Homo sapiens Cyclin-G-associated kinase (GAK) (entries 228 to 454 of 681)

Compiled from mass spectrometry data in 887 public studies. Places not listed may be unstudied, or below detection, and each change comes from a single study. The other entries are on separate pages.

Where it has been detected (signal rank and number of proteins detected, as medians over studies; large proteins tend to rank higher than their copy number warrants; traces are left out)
induced neurons	no. 2400 of 7600 (3 studies, 2000 to 4200)
intestine	no. 1400 of 2600 (1 study)
LM2 cells	no. 2300 of 7400 (1 study)
jejunal mucosa	no. 2200 of 6400 (1 study)
UPMM3 cells	no. 1500 of 3200 (1 study)
valve interstitial cells	no. 2400 of 7600 (1 study)
liver endothelial cells	no. 2500 of 8400 (1 study)
lung	no. 2100 of 5800 (5 studies, 1400 to 3400)
SUM159PT cells	no. 2100 of 5600 (5 studies, 1100 to 3100)
Caco-2 cells (Homo sapiens with Severe acute respiratory syndrome coronavirus 2)	no. 2000 of 5100 (4 studies, 680 to 2100)
UPMM2 cells	no. 1500 of 3000 (1 study)
U-87 MG cells	no. 2000 of 5200 (4 studies, 1100 to 2100)
SW1463 cells	no. 2600 of 8600 (1 study)
neutrophils	no. 1500 of 3100 (4 studies, 1300 to 1900)
HCCLM3 cells	no. 2100 of 5800 (1 study)
aortic endothelial cells	no. 2200 of 6100 (2 studies, 1700 to 2600)
conventional CD4+ T cells	no. 1500 of 3000 (1 study)
NCI-H660 cells	no. 2700 of 9500 (1 study)
RT-112 cells	no. 1400 of 2600 (1 study)
trophectoderm-like cells	no. 2600 of 8600 (1 study)
pancreatic duct-like organoids	no. 2000 of 5200 (2 studies, 2000 to 2100)
RPE1 cells	no. 1800 of 4300 (2 studies, 1700 to 1900)
Purkinje cells	no. 1600 of 3400 (1 study)
CaOV3 cells	no. 2000 of 5000 (1 study)
AML blasts	no. 2100 of 5800 (2 studies, 1900 to 2300)
luminal progenitor cells	no. 2100 of 5800 (1 study)
honeycomb cyst airway	no. 1700 of 3500 (1 study)
gastric cancer cell lines	no. 2400 of 7500 (1 study)
kidney endothelial cells	no. 2600 of 8500 (1 study)
colon mucosa	no. 1700 of 3700 (4 studies, 1400 to 1900)
Caco-2 cells	no. 2100 of 5200 (5 studies, 910 to 3100)
HPAF-II cells	no. 2000 of 4900 (1 study)
SW1990 cells	no. 2400 of 7000 (1 study)
medulloblastoma	no. 2500 of 7700 (2 studies, 2100 to 2900)
lung endothelial cells	no. 2600 of 8500 (1 study)
patient-derived tumoroids	no. 2300 of 6600 (1 study)
colorectal adenoma	no. 2100 of 5200 (2 studies, 1600 to 2600)
SW48 cells	no. 1700 of 3400 (1 study)
HL-60 cells	no. 2200 of 5700 (3 studies, 1100 to 2400)
H441 cells	no. 2500 of 7700 (2 studies, 2300 to 2800)
H9 embryonic stem cells	no. 1900 of 4600 (1 study)
iPSC-derived dopaminergic neurons	no. 2700 of 8800 (1 study)
A375 cells	no. 2200 of 6000 (12 studies, middle half 1600 to 3100)
DKFZ-BT40 cells	no. 2200 of 5600 (1 study)
SK-MEL-28 cells	no. 3000 of 11000 (1 study)
DAOY cells	no. 2400 of 7000 (1 study)
HT-1080 cells	no. 2600 of 8200 (3 studies, 1700 to 2700)
bronchoalveolar lavage fluid	no. 2000 of 4600 (1 study)
monocytes	no. 1700 of 3400 (2 studies, 1500 to 1900)
fibroblasts	no. 2400 of 7000 (4 studies, 1100 to 3800)
low-grade serous ovarian cancer cells	no. 1700 of 3400 (1 study)
granulosa cells	no. 2200 of 5700 (1 study)
VL-17A cells	no. 2300 of 6100 (1 study)
QBI-293 cells	no. 2400 of 7000 (1 study)
cardiac endothelial cells	no. 2700 of 8400 (1 study)
MM.1S cells	no. 2300 of 6400 (6 studies, 970 to 3100)
diffuse intrinsic pontine glioma cells	no. 1500 of 2600 (1 study)
HPNE cells	no. 2100 of 4900 (1 study)
HAP1 cells	no. 2500 of 7100 (9 studies, middle half 1700 to 3200)
astrocytes (Homo sapiens with Severe acute respiratory syndrome coronavirus 2)	no. 2200 of 5600 (1 study)
skin-derived mast cells	no. 1900 of 4100 (1 study)
skin organoid epidermis	no. 2500 of 7100 (1 study)
TT cells	no. 2600 of 8100 (1 study)
CD8+ T cell clones	no. 1600 of 2800 (1 study)
SK-MEL-239 cells	no. 2000 of 4700 (1 study)
differentiated neurons	no. 1700 of 3200 (1 study)
LS174T cells	no. 2000 of 4700 (2 studies, 1500 to 2600)
EBC-1 cells	no. 2500 of 7100 (1 study)
K029A cells	no. 2400 of 6600 (1 study)
regulatory T cells	no. 1600 of 3100 (1 study)
brain endothelial cells	no. 2700 of 8500 (1 study)
NCH82 cells	no. 1500 of 2600 (1 study)
pancreas	no. 2300 of 6200 (3 studies, 2000 to 2400)
ovarian carcinoma	no. 2000 of 4400 (1 study)
MOLM-13 cells	no. 2100 of 4800 (4 studies, 1000 to 3600)
CD8+ CAR-T cells	no. 2400 of 6400 (1 study)
trophoblast stem cells	no. 2200 of 5200 (2 studies, 1900 to 2400)
LNCaP cells	no. 2300 of 6100 (6 studies, 1600 to 3600)
astrocytes (Homo sapiens with Human immunodeficiency virus 1 with Severe acute respiratory syndrome coronavirus 2)	no. 2200 of 5600 (1 study)
induced pluripotent stem cells	no. 2600 of 7700 (15 studies, middle half 2300 to 3100)
MD55A3 cells	no. 2600 of 7700 (1 study)
AC16 cells	no. 2400 of 6500 (2 studies, 2200 to 2600)
BT-474 cells	no. 2300 of 5800 (4 studies, 680 to 3100)
kidney	no. 1900 of 4200 (4 studies, 1200 to 2400)
astrocytes	no. 2200 of 5600 (1 study)
ileum	no. 1800 of 3500 (1 study)
jejunal enteroids	no. 2500 of 6700 (1 study)
neuroepithelial stem cells	no. 1700 of 3200 (1 study)
prostate cancer organoids	no. 2600 of 7100 (1 study)
SK-OV-3 cells	no. 2100 of 4800 (1 study)
chronic lymphocytic leukemia cells	no. 1900 of 3800 (3 studies, 1400 to 2500)
hCMEC/D3 cells	no. 2300 of 5500 (2 studies, 1900 to 2600)
fibroblasts (Homo sapiens with Human betaherpesvirus 5)	no. 2500 of 6900 (1 study)
CD4+ T cells	no. 2700 of 7700 (2 studies, 2200 to 3200)
skin	no. 2200 of 5000 (4 studies, 840 to 3100)
PSN1 cells	no. 2900 of 8900 (1 study)
SW480 and SW620 cells	no. 1900 of 3700 (1 study)
A673 cells	no. 2400 of 5900 (2 studies, 1700 to 3000)
COR-L24 cells	no. 2800 of 8500 (1 study)
UPMD2 cells	no. 1700 of 3200 (1 study)
LN-229 cells	no. 1700 of 2900 (1 study)
pancreatic stroma	no. 2300 of 5300 (1 study)
dermal microvascular endothelial cells	no. 2500 of 6700 (2 studies, 870 to 4200)
MIA PaCa-2 cells	no. 2400 of 6100 (7 studies, 1000 to 4100)
HUVEC	no. 2500 of 6500 (5 studies, 1700 to 3700)
microglia	no. 2600 of 7200 (1 study)
Ramos cells	no. 2500 of 6700 (2 studies, 2400 to 2700)
MCF7-TR cells	no. 1700 of 3100 (1 study)
tear fluid	no. 1700 of 3100 (3 studies, 1300 to 1900)
DLD-1 cells	no. 2100 of 4600 (7 studies, 1100 to 3600)
WM239A cells	no. 2600 of 7200 (1 study)
CD8+ T cells	no. 1700 of 2900 (1 study)
BJ fibroblasts	no. 1600 of 2500 (1 study)
SET-2 cells	no. 2400 of 5900 (1 study)
SEM cells	no. 2800 of 8100 (1 study)
OE33 cells	no. 2100 of 4600 (2 studies, 2000 to 2200)
T cells	no. 2000 of 4000 (5 studies, 500 to 2800)
colorectal tumor	no. 2200 of 5100 (4 studies, 1400 to 3200)
JeKo-1 cells	no. 2300 of 5500 (1 study)
cerebral cortex	no. 2400 of 5500 (4 studies, 1800 to 3100)
metastatic pancreatic ductal adenocarcinoma tumor	no. 2700 of 7000 (1 study)
MV4-11 cells	no. 2600 of 6700 (5 studies, 1600 to 3200)
A549 cells	no. 2700 of 7100 (20 studies, middle half 2300 to 3100)
ARPE-19 cells	no. 2600 of 6600 (2 studies, 2100 to 3100)
LX-2 cells	no. 2700 of 7300 (2 studies, 1700 to 3800)
RERF-LC-KJ cells	no. 1800 of 3300 (1 study)
induced regulatory T cells	no. 1900 of 3500 (1 study)
medulloblastoma tumor	no. 2900 of 8300 (1 study)
OKF6/TERT1 cells	no. 2100 of 4100 (1 study)
melanoma	no. 2800 of 7400 (2 studies, 2200 to 3300)
HFF-1 cells (Homo sapiens with Human betaherpesvirus 5)	no. 2300 of 5100 (1 study)
HBEC3-KT cells	no. 2200 of 4600 (1 study)
brain microvascular endothelial cells	no. 2300 of 5100 (4 studies, 2200 to 2600)
UT-7 cells	no. 2500 of 5900 (1 study)
craniopharyngioma	no. 2400 of 5300 (1 study)
embryonic stem cells	no. 2800 of 7200 (5 studies, 1500 to 3600)
EA.hy926 cells	no. 2900 of 7900 (2 studies, 2500 to 3200)
MAST109 cells	no. 3000 of 8700 (1 study)
HEK293 Flp-In cells	no. 3000 of 8400 (1 study)
Calu-3 cells	no. 2800 of 7400 (2 studies, 2500 to 3100)
QH cells	no. 1900 of 3500 (1 study)
SK-BR-3 cells	no. 2500 of 5700 (2 studies, 1300 to 3600)
cervical squamous cell carcinoma cells	no. 2600 of 6300 (1 study)
sperm	no. 2700 of 6800 (2 studies, 1700 to 3700)
exocrine pancreas parenchyma	no. 2500 of 5900 (1 study)
EGI-1 cells	no. 2500 of 5800 (1 study)
epidermis of skin equivalent	no. 2000 of 3700 (1 study)
MelJuSo cells	no. 2700 of 6700 (1 study)
HEK293 cells	no. 2800 of 7100 (32 studies, middle half 2200 to 3400)
iPSC-derived endothelial cells	no. 2700 of 6700 (1 study)
meibomian gland carcinoma cells	no. 2000 of 3800 (1 study)
Flp-In T-REx 293 cells	no. 3000 of 8300 (1 study)
AC16 cells (Homo sapiens with Severe acute respiratory syndrome coronavirus 2)	no. 2200 of 4400 (1 study)
proximal tubular epithelial cells	no. 2700 of 6400 (1 study)
iPSC-derived myoblasts	no. 2500 of 5700 (1 study)
Tig120 fibroblasts	no. 2000 of 3500 (1 study)
HEK293T cells	no. 2700 of 6300 (27 studies, middle half 2200 to 3300)
bone marrow mesenchymal stromal cells	no. 2600 of 5800 (1 study)
lung tumor	no. 2300 of 4700 (5 studies, 1500 to 3900)
peripheral blood AML blasts	no. 2500 of 5500 (1 study)
tumor pericytes	no. 2500 of 5600 (1 study)
Hs 578T cells	no. 2500 of 5600 (2 studies, 1800 to 3300)
peripheral blood leukemia cells	no. 2500 of 5600 (3 studies, 2400 to 2900)
low-grade serous ovarian carcinoma cell lines	no. 2500 of 5500 (1 study)
HK-2 cells	no. 2300 of 4600 (2 studies, 1900 to 2700)
Mast97 cells	no. 3200 of 8700 (1 study)
bronchial epithelial cells	no. 2300 of 4600 (2 studies, 2000 to 2600)
pluripotent stem cell-derived neurons	no. 2200 of 4100 (1 study)
SNU-387 cells	no. 2700 of 6300 (2 studies, 980 to 4400)
gingival fibroblasts (Homo sapiens with Human alphaherpesvirus 1)	no. 2400 of 5200 (1 study)
prostate tumor orthograft (Homo sapiens with Mus musculus)	no. 1900 of 3000 (1 study)
bile duct	no. 2300 of 4600 (1 study)
T-REx-293 cells	no. 2900 of 7100 (2 studies, 2200 to 3500)
visceral adipose tissue	no. 1700 of 2500 (1 study)
ChiPS4 cells	no. 2100 of 3900 (1 study)
pancreatic tumor epithelium	no. 1900 of 3200 (1 study)
K562 cells	no. 2800 of 6500 (18 studies, middle half 1800 to 3400)
endothelial cells	no. 2300 of 4300 (1 study)
endothelial colony forming cells	no. 3100 of 8300 (1 study)
pancreatic islets	no. 2600 of 5800 (2 studies, 2400 to 2900)
liver	no. 2500 of 5100 (11 studies, middle half 2400 to 3300)
iPSC-derived astrocytes	no. 2900 of 6800 (4 studies, 2400 to 4100)
iPSC-derived astrocytes (Homo sapiens with JC polyomavirus)	no. 3000 of 7600 (1 study)
glioma stem cells	no. 3200 of 8500 (2 studies, 3000 to 3400)
synovial fibroblasts	no. 2700 of 6000 (1 study)
OPM-2 cells	no. 3100 of 8100 (1 study)
IMR-32 cells	no. 2000 of 3200 (1 study)
MFM223 and MDA-MB-231 cells	no. 2900 of 6900 (1 study)
high-grade glioma	no. 2400 of 4600 (1 study)
tonsil	no. 2500 of 5000 (1 study)
Burkitt lymphoma tumor	no. 2400 of 4900 (1 study)
CHME3 cells	no. 2200 of 3800 (1 study)
BE(2)-C cells	no. 2600 of 5400 (2 studies, 2000 to 3200)
SH-SY5Y cells	no. 3000 of 7500 (12 studies, middle half 2000 to 3400)
liver metastasis	no. 3000 of 7000 (1 study)
AML cells	no. 2700 of 5800 (4 studies, 730 to 3500)
oral squamous cell carcinoma	no. 2400 of 4600 (1 study)
dermal fibroblasts	no. 2700 of 5700 (6 studies, 2000 to 3200)
premotor cortex	no. 2100 of 3700 (1 study)
VCaP cells	no. 2800 of 6300 (2 studies, 2200 to 3400)
limbal epithelial stem cells	no. 2300 of 4100 (1 study)
iPSC-derived cardiac cells	no. 3000 of 6800 (1 study)
bone marrow stromal stem cells	no. 2200 of 3700 (1 study)
HaCaT cells	no. 3300 of 8400 (3 studies, 2400 to 4400)
coronary artery endothelial cells	no. 2500 of 4800 (1 study)
HMy2.C1R cells	no. 3200 of 7700 (1 study)
A2780 cells	no. 3100 of 7300 (3 studies, 2800 to 3300)
A549 cells (Homo sapiens with Influenza A virus)	no. 3000 of 7100 (4 studies, 2500 to 3400)
SK-N-BE(2) cells (Homo sapiens with Human alphaherpesvirus 3)	no. 2700 of 5600 (1 study)
CD4+ CAR-T cells	no. 2600 of 5100 (1 study)
hepatic stellate cells	no. 2900 of 6400 (1 study)
leukemic stem/progenitor cells	no. 3200 of 7800 (1 study)
germinal vesicle oocytes	no. 2800 of 6000 (1 study)
A1847 cells	no. 2400 of 4400 (1 study)
exocrine pancreas	no. 2800 of 5800 (2 studies, 2500 to 3100)
pancreatic cancer cells	no. 3100 of 7000 (2 studies, 2800 to 3300)
HT-29 cells	no. 3200 of 7500 (5 studies, 900 to 3700)
head and neck squamous cell carcinoma tumor	no. 3500 of 9200 (1 study)
RS4;11 cells	no. 2800 of 5800 (1 study)
HepG2 cells	no. 3200 of 7400 (14 studies, middle half 2500 to 3500)
OVCAR-8 cells	no. 2900 of 6300 (2 studies, 1900 to 4000)
H460 cells	no. 3000 of 6500 (1 study)
monocytes (Homo sapiens with Zika virus)	no. 2000 of 2800 (1 study)
SKOV3-IP1 cells	no. 2900 of 6300 (1 study)
AGS cells	no. 2700 of 5300 (3 studies, 1500 to 3100)
skin fibroblasts	no. 2500 of 4400 (7 studies, 1100 to 4400)
MNT-1 cells	no. 2800 of 5800 (2 studies, 1800 to 3800)